== NCU04087 (Aha1 domain-containing protein), Neurospora crassa ==

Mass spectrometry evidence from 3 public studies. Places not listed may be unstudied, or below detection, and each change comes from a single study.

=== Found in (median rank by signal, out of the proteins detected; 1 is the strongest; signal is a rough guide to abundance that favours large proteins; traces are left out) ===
* mycelium	rank 550 of 3600 (1 study)
* cultured cells	rank 540 of 3200 (2 studies, 440 to 640)
* conidia	rank 1000 of 3600 (1 study)